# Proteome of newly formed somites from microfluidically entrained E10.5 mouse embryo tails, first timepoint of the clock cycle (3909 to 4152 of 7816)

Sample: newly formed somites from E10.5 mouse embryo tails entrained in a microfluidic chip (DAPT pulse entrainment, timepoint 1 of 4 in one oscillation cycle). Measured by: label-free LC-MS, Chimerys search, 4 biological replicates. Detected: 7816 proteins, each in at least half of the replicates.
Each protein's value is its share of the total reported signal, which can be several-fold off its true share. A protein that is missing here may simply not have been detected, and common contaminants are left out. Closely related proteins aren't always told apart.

{"Symbol": "Arl6ip1", "Protein": "Putative uncharacterized protein", "Share (ppm)": 15}
{"Symbol": "Ube2s", "Protein": "MCG20927, isoform CRA_b", "Share (ppm)": 15}
{"Symbol": "Scrn2", "Protein": "Secernin-2", "Share (ppm)": 15}
{"Symbol": "Tmem201", "Protein": "Transmembrane protein 201", "Share (ppm)": 15}
{"Symbol": "Cltb", "Protein": "Clathrin light chain", "Share (ppm)": 15}
{"Symbol": "Man2b1", "Protein": "Lysosomal alpha-mannosidase", "Share (ppm)": 15}
{"Symbol": "Urb2", "Protein": "URB2 ribosome biogenesis 2 homolog (S. cerevisiae)", "Share (ppm)": 15}
{"Symbol": "Pecam1", "Protein": "Platelet endothelial cell adhesion molecule", "Share (ppm)": 15}
{"Symbol": "Aldh1l2", "Protein": "Mitochondrial 10-formyltetrahydrofolate dehydrogenase", "Share (ppm)": 15}
{"Symbol": "Nr2f2", "Protein": "COUP transcription factor 2", "Share (ppm)": 15}
{"Symbol": "Mocs3", "Protein": "Adenylyltransferase and sulfurtransferase MOCS3", "Share (ppm)": 15}
{"Symbol": "Ciz1", "Protein": "CDKN1A interacting zinc finger protein 1", "Share (ppm)": 15}
{"Symbol": "Nenf", "Protein": "Neudesin", "Share (ppm)": 15}
{"Symbol": "Tbk1", "Protein": "TANK-binding kinase 1", "Share (ppm)": 15}
{"Symbol": "Heatr5b", "Protein": "HEAT repeat-containing protein 5B", "Share (ppm)": 15}
{"Symbol": "Trim9", "Protein": "E3 ubiquitin-protein ligase TRIM9", "Share (ppm)": 14}
{"Symbol": "Triobp", "Protein": "TRIO and F-actin-binding protein", "Share (ppm)": 14}
{"Symbol": "Mrpl48", "Protein": "39S ribosomal protein L48, mitochondrial", "Share (ppm)": 14}
{"Symbol": "Ddx28", "Protein": "Probable ATP-dependent RNA helicase DDX28", "Share (ppm)": 14}
{"Symbol": "Guk1", "Protein": "Guanylate kinase", "Share (ppm)": 14}
{"Symbol": "Emb", "Protein": "Embigin", "Share (ppm)": 14}
{"Symbol": "Ldlr", "Protein": "Low-density lipoprotein receptor", "Share (ppm)": 14}
{"Symbol": "Mrps18a", "Protein": "28S ribosomal protein S18a, mitochondrial", "Share (ppm)": 14}
{"Symbol": "Gm20498", "Protein": "Cytochrome c oxidase assembly protein COX16 homolog, mitochondrial", "Share (ppm)": 14}
{"Symbol": "Ppp3r1", "Protein": "Calcineurin subunit B type 1", "Share (ppm)": 14}
{"Symbol": "Ccdc167", "Protein": "Coiled-coil domain-containing protein 167", "Share (ppm)": 14}
{"Symbol": "Cnot7", "Protein": "CCR4-NOT transcription complex, subunit 7, isoform CRA_b", "Share (ppm)": 14}
{"Symbol": "Gab1", "Protein": "GRB2-associated-binding protein 1", "Share (ppm)": 14}
{"Symbol": "Stxbp6", "Protein": "Putative uncharacterized protein", "Share (ppm)": 14}
{"Symbol": "Epcam", "Protein": "Epithelial cell adhesion molecule", "Share (ppm)": 14}
{"Symbol": "Ift74", "Protein": "Intraflagellar transport protein 74 homolog", "Share (ppm)": 14}
{"Symbol": "Gpt2", "Protein": "Alanine aminotransferase 2", "Share (ppm)": 14}
{"Symbol": "Dctd", "Protein": "Deoxycytidylate deaminase", "Share (ppm)": 14}
{"Symbol": "Med4", "Protein": "Mediator of RNA polymerase II transcription subunit 4", "Share (ppm)": 14}
{"Symbol": "Slain2", "Protein": "SLAIN motif-containing protein 2", "Share (ppm)": 14}
{"Symbol": "Ncoa4", "Protein": "Nuclear receptor coactivator 4", "Share (ppm)": 14}
{"Symbol": "Crbn", "Protein": "Protein cereblon", "Share (ppm)": 14}
{"Symbol": "Brms1l", "Protein": "Breast cancer metastasis-suppressor 1-like protein", "Share (ppm)": 14}
{"Symbol": "Phrf1", "Protein": "PHD and RING finger domain-containing protein 1", "Share (ppm)": 14}
{"Symbol": "Rpl37", "Protein": "Large ribosomal subunit protein eL37", "Share (ppm)": 14}
{"Symbol": "Tcf3", "Protein": "Transcription factor E2-alpha", "Share (ppm)": 14}
{"Symbol": "Mettl1", "Protein": "tRNA (guanine-N(7)-)-methyltransferase", "Share (ppm)": 14}
{"Symbol": "Cactin", "Protein": "Splicing factor Cactin", "Share (ppm)": 14}
{"Symbol": "Dbr1", "Protein": "Lariat debranching enzyme", "Share (ppm)": 14}
{"Symbol": "Cdk12", "Protein": "Cyclin-dependent kinase 12", "Share (ppm)": 14}
{"Symbol": "Gatd1", "Protein": "Glutamine amidotransferase-like class 1 domain-containing protein 1", "Share (ppm)": 14}
{"Symbol": "Unc119b", "Protein": "Protein unc-119 homolog B", "Share (ppm)": 14}
{"Symbol": "Tfap4", "Protein": "Activator protein 4", "Share (ppm)": 14}
{"Symbol": "Ppp1r11", "Protein": "Protein phosphatase 1 regulatory subunit 11", "Share (ppm)": 14}
{"Symbol": "Leng8", "Protein": "Leukocyte receptor cluster (LRC) member 8, isoform CRA_a", "Share (ppm)": 14}
{"Symbol": "Wwp2", "Protein": "E3 ubiquitin-protein ligase", "Share (ppm)": 14}
{"Symbol": "Rpusd4", "Protein": "Pseudouridylate synthase RPUSD4, mitochondrial", "Share (ppm)": 14}
{"Symbol": "Rpf1", "Protein": "Ribosome production factor 1", "Share (ppm)": 14}
{"Symbol": "Rwdd4", "Protein": "RWD domain-containing protein 4", "Share (ppm)": 14}
{"Symbol": "Wbp4", "Protein": "WW domain-binding protein 4", "Share (ppm)": 14}
{"Symbol": "Cenpe", "Protein": "Centromere-associated protein E", "Share (ppm)": 14}
{"Symbol": "Ints14", "Protein": "Integrator complex subunit 14", "Share (ppm)": 14}
{"Symbol": "Clk1", "Protein": "Dual specificity protein kinase CLK1", "Share (ppm)": 14}
{"Symbol": "Nudt14", "Protein": "Uridine diphosphate glucose pyrophosphatase NUDT14", "Share (ppm)": 14}
{"Symbol": "Soat1", "Protein": "O-acyltransferase", "Share (ppm)": 14}
{"Symbol": "Ddx49", "Protein": "Probable ATP-dependent RNA helicase DDX49", "Share (ppm)": 14}
{"Symbol": "Mgrn1", "Protein": "E3 ubiquitin-protein ligase MGRN1", "Share (ppm)": 14}
{"Symbol": "Men1", "Protein": "Menin", "Share (ppm)": 14}
{"Symbol": "Nav1", "Protein": "Neuron navigator 1", "Share (ppm)": 14}
{"Symbol": "Acp2", "Protein": "Lysosomal acid phosphatase", "Share (ppm)": 14}
{"Symbol": "Cript", "Protein": "Cysteine-rich PDZ-binding protein", "Share (ppm)": 14}
{"Symbol": "Daxx", "Protein": "Putative uncharacterized protein", "Share (ppm)": 14}
{"Symbol": "Ndufa3", "Protein": "NADH dehydrogenase [ubiquinone] 1 alpha subcomplex subunit 3", "Share (ppm)": 14}
{"Symbol": "Taf6l", "Protein": "TAF6-like RNA polymerase II p300/CBP-associated factor-associated factor 65 kDa subunit 6L", "Share (ppm)": 14}
{"Symbol": "Khnyn", "Protein": "Protein KHNYN", "Share (ppm)": 14}
{"Symbol": "Kdm4b", "Protein": "Lysine-specific demethylase 4B", "Share (ppm)": 14}
{"Symbol": "Trmt10a", "Protein": "tRNA methyltransferase 10 homolog A", "Share (ppm)": 14}
{"Symbol": "Ing4", "Protein": "Inhibitor of growth protein 4", "Share (ppm)": 14}
{"Symbol": "Zfpl1", "Protein": "Zinc finger protein-like 1", "Share (ppm)": 14}
{"Symbol": "Tmem87a", "Protein": "Transmembrane protein 87A", "Share (ppm)": 14}
{"Symbol": "Akr1b10", "Protein": "Aldo-keto reductase family 1, member B10 (aldose reductase)", "Share (ppm)": 14}
{"Symbol": "Tollip", "Protein": "Toll-interacting protein", "Share (ppm)": 14}
{"Symbol": "Esyt2", "Protein": "Extended synaptotagmin-2", "Share (ppm)": 14}
{"Symbol": "Gga1", "Protein": "ADP-ribosylation factor-binding protein GGA1", "Share (ppm)": 14}
{"Symbol": "Rnaset2b", "Protein": "Ribonuclease T2-B", "Share (ppm)": 14}
{"Symbol": "Fmnl2", "Protein": "Formin-like protein 2", "Share (ppm)": 14}
{"Symbol": "Nabp2", "Protein": "SOSS complex subunit B1", "Share (ppm)": 14}
{"Symbol": "Vipas39", "Protein": "Spermatogenesis-defective protein 39 homolog", "Share (ppm)": 14}
{"Symbol": "Ralbp1", "Protein": "Putative uncharacterized protein", "Share (ppm)": 14}
{"Symbol": "Qprt", "Protein": "Nicotinate-nucleotide pyrophosphorylase [carboxylating]", "Share (ppm)": 14}
{"Symbol": "Arhgap28", "Protein": "Rho GTPase-activating protein 28", "Share (ppm)": 14}
{"Symbol": "Pard6g", "Protein": "Partitioning defective 6 homolog gamma", "Share (ppm)": 14}
{"Symbol": "Cobll1", "Protein": "Cordon-bleu protein-like 1", "Share (ppm)": 14}
{"Symbol": "Tsr3", "Protein": "18S rRNA aminocarboxypropyltransferase", "Share (ppm)": 14}
{"Symbol": "Mrpl49", "Protein": "Large ribosomal subunit protein mL49", "Share (ppm)": 14}
{"Symbol": "Mff", "Protein": "Uncharacterized protein", "Share (ppm)": 14}
{"Symbol": "Mrpl17", "Protein": "Large ribosomal subunit protein bL17m", "Share (ppm)": 14}
{"Symbol": "Nipsnap1", "Protein": "Protein NipSnap homolog 1", "Share (ppm)": 14}
{"Symbol": "Arid4a", "Protein": "AT-rich interactive domain-containing protein 4A", "Share (ppm)": 14}
{"Symbol": "Mrps2", "Protein": "Small ribosomal subunit protein uS2m", "Share (ppm)": 14}
{"Symbol": "Sepsecs", "Protein": "O-phosphoseryl-tRNA(Sec) selenium transferase", "Share (ppm)": 14}
{"Symbol": "Mrps10", "Protein": "28S ribosomal protein S10, mitochondrial", "Share (ppm)": 14}
{"Symbol": "Poc1a", "Protein": "POC1 centriolar protein homolog A", "Share (ppm)": 14}
{"Symbol": "Hoxd13", "Protein": "Homeobox protein Hox-D13", "Share (ppm)": 14}
{"Symbol": "Slc16a3", "Protein": "Putative uncharacterized protein", "Share (ppm)": 14}
{"Symbol": "Pdp2", "Protein": "MKIAA1348 protein", "Share (ppm)": 14}
{"Symbol": "Elp6", "Protein": "Elongator complex protein 6", "Share (ppm)": 14}
{"Symbol": "Exoc3", "Protein": "Exocyst complex component 3", "Share (ppm)": 14}
{"Symbol": "Cetn2", "Protein": "Centrin-2", "Share (ppm)": 14}
{"Symbol": "Gm50364", "Protein": "Haloacid dehalogenase-like hydrolase domain-containing protein 2", "Share (ppm)": 14}
{"Symbol": "Gosr1", "Protein": "Golgi SNAP receptor complex member 1", "Share (ppm)": 14}
{"Symbol": "Sall3", "Protein": "Sal-like protein 3", "Share (ppm)": 14}
{"Symbol": "Kif14", "Protein": "Kif14 protein", "Share (ppm)": 14}
{"Symbol": "Tppp3", "Protein": "Tubulin polymerization-promoting protein family member 3", "Share (ppm)": 14}
{"Symbol": "Gpalpp1", "Protein": "GPALPP motifs-containing protein 1", "Share (ppm)": 13}
{"Symbol": "Ccz1", "Protein": "Vacuolar fusion protein CCZ1 homolog", "Share (ppm)": 13}
{"Symbol": "Ggps1", "Protein": "Putative uncharacterized protein", "Share (ppm)": 13}
{"Symbol": "Grcc10", "Protein": "Protein C10", "Share (ppm)": 13}
{"Symbol": "Nucb2", "Protein": "Nucleobindin-2", "Share (ppm)": 13}
{"Symbol": "Sptlc2", "Protein": "Serine palmitoyltransferase 2", "Share (ppm)": 13}
{"Symbol": "Col26a1", "Protein": "Collagen alpha-1(XXVI) chain", "Share (ppm)": 13}
{"Symbol": "Ncdn", "Protein": "Neurochondrin", "Share (ppm)": 13}
{"Symbol": "Sulf1", "Protein": "Extracellular sulfatase Sulf-1", "Share (ppm)": 13}
{"Symbol": "Ect2", "Protein": "Protein ECT2", "Share (ppm)": 13}
{"Symbol": "Ranbp10", "Protein": "Ran-binding protein 10", "Share (ppm)": 13}
{"Symbol": "Casp8", "Protein": "Caspase-8", "Share (ppm)": 13}
{"Symbol": "Wdr89", "Protein": "WD repeat-containing protein 89", "Share (ppm)": 13}
{"Symbol": "Brd8", "Protein": "Bromodomain-containing protein 8", "Share (ppm)": 13}
{"Symbol": "Arpc5l", "Protein": "Actin-related protein 2/3 complex subunit 5-like protein", "Share (ppm)": 13}
{"Symbol": "Gemin6", "Protein": "Gem-associated protein 6", "Share (ppm)": 13}
{"Symbol": "1700037H04Rik", "Protein": "RIKEN cDNA 1700037H04 gene", "Share (ppm)": 13}
{"Symbol": "Elmo1", "Protein": "Engulfment and cell motility protein 1", "Share (ppm)": 13}
{"Symbol": "Arl6ip5", "Protein": "PRA1 family protein 3", "Share (ppm)": 13}
{"Symbol": "Gnpnat1", "Protein": "Glucosamine 6-phosphate N-acetyltransferase", "Share (ppm)": 13}
{"Symbol": "Heph", "Protein": "Hephaestin", "Share (ppm)": 13}
{"Symbol": "Chmp2b", "Protein": "Charged multivesicular body protein 2b", "Share (ppm)": 13}
{"Symbol": "Ammecr1l", "Protein": "Putative uncharacterized protein", "Share (ppm)": 13}
{"Symbol": "Zadh2", "Protein": "Zinc binding alcohol dehydrogenase, domain containing 2", "Share (ppm)": 13}
{"Symbol": "Bckdk", "Protein": "Branched-chain alpha-ketoacid dehydrogenase kinase", "Share (ppm)": 13}
{"Symbol": "Nsmce1", "Protein": "Non-SMC element 1 homolog (S. cerevisiae), isoform CRA_b", "Share (ppm)": 13}
{"Symbol": "Mtif2", "Protein": "Translation initiation factor IF-2, mitochondrial", "Share (ppm)": 13}
{"Symbol": "Surf2", "Protein": "Surfeit locus protein 2", "Share (ppm)": 13}
{"Symbol": "Nradd", "Protein": "Death domain-containing membrane protein NRADD", "Share (ppm)": 13}
{"Symbol": "Rusf1", "Protein": "CDNA sequence BC017158", "Share (ppm)": 13}
{"Symbol": "Mpi", "Protein": "Mannose-6-phosphate isomerase", "Share (ppm)": 13}
{"Symbol": "Lamtor1", "Protein": "Ragulator complex protein LAMTOR1", "Share (ppm)": 13}
{"Symbol": "Carhsp1", "Protein": "Putative uncharacterized protein", "Share (ppm)": 13}
{"Symbol": "Snx4", "Protein": "Sorting nexin-4", "Share (ppm)": 13}
{"Symbol": "Tpbg", "Protein": "Trophoblast glycoprotein", "Share (ppm)": 13}
{"Symbol": "Greb1", "Protein": "Protein GREB1", "Share (ppm)": 13}
{"Symbol": "P4ha2", "Protein": "Procollagen-proline, 2-oxoglutarate 4-dioxygenase (Proline 4-hydroxylase), alpha II polypeptide, isoform CRA_f", "Share (ppm)": 13}
{"Symbol": "Rida", "Protein": "2-iminobutanoate/2-iminopropanoate deaminase", "Share (ppm)": 13}
{"Symbol": "Tmem119", "Protein": "Transmembrane protein 119", "Share (ppm)": 13}
{"Symbol": "Ramac", "Protein": "RNA guanine-N7 methyltransferase activating subunit", "Share (ppm)": 13}
{"Symbol": "Plxna2", "Protein": "Plexin-A2", "Share (ppm)": 13}
{"Symbol": "Gmeb1", "Protein": "Glucocorticoid modulatory element-binding protein 1", "Share (ppm)": 13}
{"Symbol": "Crat", "Protein": "Carnitine O-acetyltransferase", "Share (ppm)": 13}
{"Symbol": "Atp6v1f", "Protein": "V-type proton ATPase subunit F", "Share (ppm)": 13}
{"Symbol": "Psmg3", "Protein": "Proteasome assembly chaperone 3", "Share (ppm)": 13}
{"Symbol": "Znf385a", "Protein": "Zinc finger protein 385A", "Share (ppm)": 13}
{"Symbol": "Washc5", "Protein": "WASH complex subunit 5", "Share (ppm)": 13}
{"Symbol": "E2f4", "Protein": "Transcription factor E2F4", "Share (ppm)": 13}
{"Symbol": "Thap11", "Protein": "THAP domain-containing protein 11", "Share (ppm)": 13}
{"Symbol": "Fgd1", "Protein": "FYVE, RhoGEF and PH domain-containing protein 1", "Share (ppm)": 13}
{"Symbol": "Glmn", "Protein": "Glomulin", "Share (ppm)": 13}
{"Symbol": "Mllt3", "Protein": "Protein AF-9", "Share (ppm)": 13}
{"Symbol": "Rbms2", "Protein": "RNA-binding motif, single-stranded-interacting protein 2", "Share (ppm)": 13}
{"Symbol": "Rmdn3", "Protein": "Regulator of microtubule dynamics protein 3", "Share (ppm)": 13}
{"Symbol": "Edem3", "Protein": "alpha-1,2-Mannosidase", "Share (ppm)": 13}
{"Symbol": "S100a6", "Protein": "Protein S100-A6", "Share (ppm)": 13}
{"Symbol": "Ecd", "Protein": "Protein ecdysoneless homolog", "Share (ppm)": 13}
{"Symbol": "Znf740", "Protein": "Zinc finger protein 740", "Share (ppm)": 13}
{"Symbol": "Znf146", "Protein": "Zinc finger protein OZF", "Share (ppm)": 13}
{"Symbol": "Snx15", "Protein": "Sorting nexin-15", "Share (ppm)": 13}
{"Symbol": "Lrrfip2", "Protein": "Leucine-rich repeat flightless-interacting protein 2", "Share (ppm)": 13}
{"Symbol": "Naa30", "Protein": "N-alpha-acetyltransferase 30", "Share (ppm)": 13}
{"Symbol": "Pdgfrb", "Protein": "Platelet-derived growth factor receptor beta", "Share (ppm)": 13}
{"Symbol": "Mrpl53", "Protein": "Large ribosomal subunit protein mL53", "Share (ppm)": 13}
{"Symbol": "Vps33a", "Protein": "Vacuolar protein sorting-associated protein 33A", "Share (ppm)": 13}
{"Symbol": "Map2", "Protein": "Microtubule-associated protein", "Share (ppm)": 13}
{"Symbol": "Scfd2", "Protein": "Putative uncharacterized protein", "Share (ppm)": 13}
{"Symbol": "Mrpl40", "Protein": "Large ribosomal subunit protein mL40", "Share (ppm)": 13}
{"Symbol": "Pcyt2", "Protein": "Ethanolamine-phosphate cytidylyltransferase", "Share (ppm)": 13}
{"Symbol": "Spta1", "Protein": "Spectrin alpha chain, erythrocytic 1", "Share (ppm)": 13}
{"Symbol": "Mrpl32", "Protein": "Large ribosomal subunit protein bL32m", "Share (ppm)": 13}
{"Symbol": "Mcl1", "Protein": "Induced myeloid leukemia cell differentiation protein Mcl-1 homolog", "Share (ppm)": 13}
{"Symbol": "Grpel2", "Protein": "GrpE protein homolog 2, mitochondrial", "Share (ppm)": 13}
{"Symbol": "Snupn", "Protein": "Snurportin-1", "Share (ppm)": 13}
{"Symbol": "Dcp2", "Protein": "Putative uncharacterized protein", "Share (ppm)": 13}
{"Symbol": "Trip4", "Protein": "Putative uncharacterized protein", "Share (ppm)": 13}
{"Symbol": "Ralgps2", "Protein": "Ras-specific guanine nucleotide-releasing factor RalGPS2", "Share (ppm)": 13}
{"Symbol": "Arl6", "Protein": "ADP-ribosylation factor-like protein 6", "Share (ppm)": 13}
{"Symbol": "Spcs1", "Protein": "Signal peptidase complex subunit 1", "Share (ppm)": 13}
{"Symbol": "Hmox1", "Protein": "Heme oxygenase 1", "Share (ppm)": 13}
{"Symbol": "Rbpms", "Protein": "RNA-binding protein with multiple splicing", "Share (ppm)": 13}
{"Symbol": "Lrch2", "Protein": "Leucine-rich repeat and calponin homology domain-containing protein 2", "Share (ppm)": 13}
{"Symbol": "Fgd4", "Protein": "FYVE, RhoGEF and PH domain-containing protein 4", "Share (ppm)": 13}
{"Symbol": "Sdhaf2", "Protein": "Succinate dehydrogenase assembly factor 2, mitochondrial", "Share (ppm)": 13}
{"Symbol": "Zbed6", "Protein": "Zinc finger BED domain-containing protein 6", "Share (ppm)": 13}
{"Symbol": "Bltp3b", "Protein": "Bridge-like lipid transfer protein family member 3B", "Share (ppm)": 13}
{"Symbol": "Tprkb", "Protein": "EKC/KEOPS complex subunit Tprkb", "Share (ppm)": 13}
{"Symbol": "Fnbp1", "Protein": "Formin-binding protein 1", "Share (ppm)": 13}
{"Symbol": "Mbd1", "Protein": "Methyl-CpG-binding domain protein 1", "Share (ppm)": 13}
{"Symbol": "Zfp358", "Protein": "Zinc finger protein 358", "Share (ppm)": 13}
{"Symbol": "Acsf3", "Protein": "Malonate--CoA ligase ACSF3, mitochondrial", "Share (ppm)": 13}
{"Symbol": "Cert1", "Protein": "Ceramide transfer protein", "Share (ppm)": 13}
{"Symbol": "Mapk9", "Protein": "Mitogen-activated protein kinase", "Share (ppm)": 13}
{"Symbol": "Repin1", "Protein": "Replication initiator 1", "Share (ppm)": 13}
{"Symbol": "Zfp266", "Protein": "Zinc finger protein 266", "Share (ppm)": 13}
{"Symbol": "Atp11c", "Protein": "Phospholipid-transporting ATPase", "Share (ppm)": 13}
{"Symbol": "Ric8b", "Protein": "Chaperone Ric-8B", "Share (ppm)": 13}
{"Symbol": "Raf1", "Protein": "RAF proto-oncogene serine/threonine-protein kinase", "Share (ppm)": 13}
{"Symbol": "Eif2d", "Protein": "Eukaryotic translation initiation factor 2D", "Share (ppm)": 13}
{"Symbol": "Chst15", "Protein": "Carbohydrate sulfotransferase 15", "Share (ppm)": 13}
{"Symbol": "Aplf", "Protein": "Aprataxin and PNK-like factor", "Share (ppm)": 13}
{"Symbol": "Arrb2", "Protein": "Arrestin, beta 2", "Share (ppm)": 13}
{"Symbol": "Acot13", "Protein": "Putative uncharacterized protein", "Share (ppm)": 13}
{"Symbol": "Casp7", "Protein": "Caspase-7", "Share (ppm)": 12}
{"Symbol": "Hspa12b", "Protein": "Heat shock 70 kDa protein 12B", "Share (ppm)": 12}
{"Symbol": "Apoe", "Protein": "Apolipoprotein E, isoform CRA_h", "Share (ppm)": 12}
{"Symbol": "Appl2", "Protein": "Putative uncharacterized protein", "Share (ppm)": 12}
{"Symbol": "Poc5", "Protein": "Centrosomal protein POC5", "Share (ppm)": 12}
{"Symbol": "Tmem9", "Protein": "Proton-transporting V-type ATPase complex assembly regulator TMEM9", "Share (ppm)": 12}
{"Symbol": "Trappc4", "Protein": "Putative uncharacterized protein", "Share (ppm)": 12}
{"Symbol": "Clp1", "Protein": "Polyribonucleotide 5'-hydroxyl-kinase Clp1", "Share (ppm)": 12}
{"Symbol": "Ercc6", "Protein": "DNA excision repair protein ERCC-6", "Share (ppm)": 12}
{"Symbol": "Casp2", "Protein": "Caspase-2", "Share (ppm)": 12}
{"Symbol": "Timm17b", "Protein": "Mitochondrial import inner membrane translocase subunit TIM17", "Share (ppm)": 12}
{"Symbol": "Xpo6", "Protein": "Exportin-6", "Share (ppm)": 12}
{"Symbol": "Lman2l", "Protein": "Lectin, mannose-binding 2-like, isoform CRA_b", "Share (ppm)": 12}
{"Symbol": "Sh3bp4", "Protein": "SH3 domain-binding protein 4", "Share (ppm)": 12}
{"Symbol": "Trappc11", "Protein": "Trafficking protein particle complex subunit 11", "Share (ppm)": 12}
{"Symbol": "Ralgapa1", "Protein": "Ral GTPase-activating protein subunit alpha-1", "Share (ppm)": 12}
{"Symbol": "Trp53rkb", "Protein": "MCG14605, isoform CRA_c", "Share (ppm)": 12}
{"Symbol": "Sirt2", "Protein": "NAD-dependent protein deacetylase sirtuin-2", "Share (ppm)": 12}
{"Symbol": "Rad51", "Protein": "DNA repair protein RAD51 homolog 1", "Share (ppm)": 12}
{"Symbol": "Med27", "Protein": "Mediator of RNA polymerase II transcription subunit 27", "Share (ppm)": 12}
{"Symbol": "Osbpl3", "Protein": "Oxysterol-binding protein", "Share (ppm)": 12}
{"Symbol": "Arhgap12", "Protein": "Rho GTPase-activating protein 12", "Share (ppm)": 12}
{"Symbol": "Ap4e1", "Protein": "AP-4 complex subunit epsilon-1", "Share (ppm)": 12}
{"Symbol": "C2cd3", "Protein": "C2 domain-containing protein 3", "Share (ppm)": 12}
{"Symbol": "Wee1", "Protein": "Wee1-like protein kinase", "Share (ppm)": 12}
{"Symbol": "Commd9", "Protein": "COMM domain-containing protein 9", "Share (ppm)": 12}
{"Symbol": "Zfp37", "Protein": "Zinc finger protein 37", "Share (ppm)": 12}
{"Symbol": "Cd34", "Protein": "Putative uncharacterized protein", "Share (ppm)": 12}
{"Symbol": "Pura", "Protein": "Transcriptional activator protein Pur-alpha", "Share (ppm)": 12}
{"Symbol": "Ssr3", "Protein": "Putative uncharacterized protein", "Share (ppm)": 12}
{"Symbol": "Taf5", "Protein": "Transcription initiation factor TFIID subunit 5", "Share (ppm)": 12}
{"Symbol": "Pofut1", "Protein": "GDP-fucose protein O-fucosyltransferase 1", "Share (ppm)": 12}